**Myosin IC (MYO1C), Canis lupus**

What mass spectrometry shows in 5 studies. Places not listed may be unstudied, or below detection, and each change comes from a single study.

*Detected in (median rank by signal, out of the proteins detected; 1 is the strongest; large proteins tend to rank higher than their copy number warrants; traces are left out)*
* endothelial colony-forming cells [#260 of 7200 (1 study)]
* mammary tumor [#170 of 2000 (1 study)]
* SI-6 cells (Canis lupus familiaris with Influenza A virus) [#650 of 1300 (1 study)]
* MDCK cells (Canis lupus familiaris with Influenza A virus) [#720 of 1300 (1 study)]

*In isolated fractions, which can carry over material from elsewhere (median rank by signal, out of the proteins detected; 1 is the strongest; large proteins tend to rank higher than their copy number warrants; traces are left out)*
* MDCK cells, extracellular vesicles [#42 of 570 (1 study)]
* dog uterine stromal cells, extracellular vesicles [#150 of 2200 (1 study)]